Casein kinase I isoform alpha (Csnk1a1), Rattus norvegicus

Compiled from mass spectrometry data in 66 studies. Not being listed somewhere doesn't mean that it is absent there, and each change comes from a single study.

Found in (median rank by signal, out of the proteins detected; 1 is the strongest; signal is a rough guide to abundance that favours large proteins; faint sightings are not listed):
- spermatids; no. 790 of 4200 (1 study)
- heart primordium; no. 1300 of 7200 (1 study)
- testis; no. 820 of 3000 (4 studies, 720 to 920)
- spermatocytes; no. 1000 of 4300 (1 study)
- lateral septum; no. 950 of 3800 (1 study)
- INS-1E cells; no. 1600 of 10000 (1 study)
- primitive heart tube; no. 1300 of 7100 (1 study)
- INS-1 832/13 cells; no. 940 of 3200 (1 study)
- prostate; no. 1000 of 3900 (1 study)
- neurointermediate lobe of pituitary; no. 1800 of 7400 (2 studies, 1400 to 2200)
- submandibular gland; no. 1500 of 4700 (1 study)
- cultured neuronal cells; no. 1900 of 6300 (1 study)
- RCS cells; no. 1400 of 3400 (1 study)
- lung; no. 1700 of 5100 (3 studies, 1300 to 1700)
- glomerulus; no. 2000 of 6200 (1 study)
- PC12 cells; no. 1500 of 3600 (3 studies, 990 to 2500)
- astrocytes; no. 1600 of 3700 (1 study)
- atrial cardiomyocytes; no. 1800 of 4400 (1 study)
- thymus; no. 1700 of 3800 (1 study)
- spinal cord; no. 2100 of 5700 (4 studies, 1800 to 4000)
- ovary; no. 1400 of 2400 (1 study)
- cardiomyocytes; no. 2000 of 4700 (2 studies, 1500 to 2600)
- liver; no. 1800 of 3500 (5 studies, 1600 to 2600)
- cerebellum molecular layer; no. 2100 of 5100 (1 study)
- cerebral cortex; no. 1900 of 3900 (1 study)
- right atrium; no. 2300 of 5700 (1 study)
- kidney; no. 2200 of 5100 (5 studies, 1600 to 3100)
- brain; no. 1800 of 3300 (5 studies, 1500 to 2800)
- left atrium; no. 2400 of 5600 (1 study)
- cerebellar white matter; no. 2200 of 4900 (1 study)
- heart ventricle; no. 1500 of 2100 (1 study)
- kidney tubules; no. 2500 of 5900 (1 study)
- cardiomyocyte-neuron co-culture; no. 1600 of 2500 (1 study)
- NR8383 cells; no. 2600 of 6000 (1 study)
- heart left ventricle; no. 1900 of 3400 (3 studies, 1600 to 2000)
- bone marrow mesenchymal stromal cells; no. 2800 of 7300 (1 study)
- heart; no. 2200 of 4400 (5 studies, 1700 to 2600)
- oligodendrocyte precursor cells; no. 2000 of 3400 (1 study)
- right ventricle; no. 2500 of 5300 (1 study)
- left ventricle; no. 2500 of 5400 (1 study)
- frontal cortex; no. 2600 of 5800 (2 studies, 2300 to 3000)
- medial amygdala; no. 2400 of 4500 (1 study)
- Sertoli cells; no. 2500 of 4400 (1 study)
- INS-1 cells; no. 2700 of 5000 (1 study)
- hippocampus; no. 2700 of 5200 (4 studies, 1900 to 3200)
- cortical neurons; no. 2900 of 4700 (1 study)
- medial prefrontal cortex; no. 3100 of 4500 (1 study)

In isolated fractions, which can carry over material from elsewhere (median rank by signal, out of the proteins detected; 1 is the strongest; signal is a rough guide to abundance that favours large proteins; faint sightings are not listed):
- spermatids, manchette; no. 360 of 1700 (1 study)
- INS-1E cells, membranes; no. 1200 of 9300 (1 study)
- brain, synaptic vesicles; no. 730 of 3200 (1 study)
- INS-1E cells, cytoplasm; no. 1100 of 6800 (1 study)
- INS-1E cells, nucleus; no. 1400 of 9300 (1 study)

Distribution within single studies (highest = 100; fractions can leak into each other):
- testis 100, brain 31, lung 31, skeletal muscle 24, down to liver 11
- testis 100, lung 31, kidney 24, skeletal muscle 15

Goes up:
- 3 days of differentiation vs undifferentiated myoblasts — membrane-enriched fraction of rat L6 myoblast cell line differentiated into myotubes — 1.4x (n=3)
- 7-day myotubes vs undifferentiated myoblasts — membrane-enriched fraction of rat L6 myoblast cell line differentiated into myotubes — 2x (n=3)

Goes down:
- angiotumoroid (tumor cells plus microvascular fragments) vs tumor cell spheroid — angiotumoroids of primary rat breast tumor cells co-cultured with adipose-derived microvascular fragments in low-attachment culture vs spheroids of primary rat breast tumor cells grown in low-attachment culture — 1.7x (n=4)
- Torin1 vs untreated, wild type — rat RCS chondrosarcoma cells — 1.6x (n=4)

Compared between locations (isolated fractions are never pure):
- nucleus vs total lysate — Rattus norvegicus INS-1E cells — 1.5x higher (n=3)
- liver vs brain — Rattus norvegicus — 2.6x lower (n=8, technical repeats)
- testis vs liver, both fresh frozen — Rattus norvegicus — 6.6x higher (n=4)
- testis vs kidney — Rattus norvegicus — 4.4x higher (n=4)